Title: Plasma polar metabolites in COVID-19-positive versus COVID-19-negative hospital participants (C18 LC-MS, positive mode)

Participants were recruited in hospital and classified as COVID-19 positive or negative by PCR and/or antibody testing. EDTA plasma was extracted with chloroform/methanol/water, and the aqueous phase was analysed by reversed-phase UHPLC-Orbitrap mass spectrometry in positive ion mode.

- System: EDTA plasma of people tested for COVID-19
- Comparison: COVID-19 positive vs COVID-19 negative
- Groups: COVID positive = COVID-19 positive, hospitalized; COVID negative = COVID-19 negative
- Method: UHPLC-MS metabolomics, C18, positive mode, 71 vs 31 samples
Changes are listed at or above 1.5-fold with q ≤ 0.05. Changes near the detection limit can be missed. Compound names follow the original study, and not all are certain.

Of 61 compounds tested, none was higher and 1 lower in “COVID positive” than in “COVID negative”.

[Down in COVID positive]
name	fold	same direction in
Indole-3-acetaldehyde	1.6x	60/69

Indole-3-acetaldehyde, an intermediate in tryptophan breakdown formed by monoamine oxidase or by gut bacteria, is the compound flagged as lower in COVID-19-positive participants and is a low-intensity feature; its identity rests on accurate mass and retention time, so isomeric indoles cannot be excluded. The participants were recruited in hospital, so the comparison is infection against people who tested negative rather than against healthy volunteers.